Title: Uncharacterized transporter PB1C11.03 (SPCPB1C11.03), Schizosaccharomyces pombe [Q9C0U9]

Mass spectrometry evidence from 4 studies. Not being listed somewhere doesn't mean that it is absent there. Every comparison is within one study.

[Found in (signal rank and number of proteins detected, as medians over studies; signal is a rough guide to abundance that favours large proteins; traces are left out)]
- cultured cells — rank 1400 of 3000 (2 studies, 1400 to 1500)

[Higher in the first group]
- phosphate-free medium for 4 h vs before starvation, in Schizosaccharomyces pombe whole-cell lysates: 1.5×
- phosphate-free medium for 8 h vs before starvation, in Schizosaccharomyces pombe whole-cell lysates: 1.5×
- phosphate-free medium for 12 h vs before starvation, in Schizosaccharomyces pombe whole-cell lysates: 1.5×
- phosphate starvation for 12 h vs phosphate-replete medium, in culture medium of Schizosaccharomyces pombe cells grown in defined synthetic medium for 12 h: 1.9× (n=3)

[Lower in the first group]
- thiamine (3 h, slp1 repression) vs no thiamine (3 h), in fission yeast p41-nmt1:slp1 cells grown in EMM: 3× (n=4)
- thiamine (6 h, slp1 repression) vs 0 h, in fission yeast p41-nmt1:slp1 cells grown in EMM: quantified only in 0 h (n=4)